## Macaca fascicularis CADM1, Cell adhesion molecule 1

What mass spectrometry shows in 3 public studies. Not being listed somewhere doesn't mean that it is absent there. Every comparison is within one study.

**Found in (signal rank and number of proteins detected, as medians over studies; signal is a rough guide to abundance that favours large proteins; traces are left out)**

* cerebrospinal fluid [#160 of 640 (1 study)]
* cerebral cortex [#1400 of 5300 (1 study)]
* spinal cord [#1800 of 5200 (1 study)]

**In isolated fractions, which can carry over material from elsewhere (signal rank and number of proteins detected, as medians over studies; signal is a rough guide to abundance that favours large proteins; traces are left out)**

* cerebral cortex, synaptosomes [#370 of 7900 (1 study)]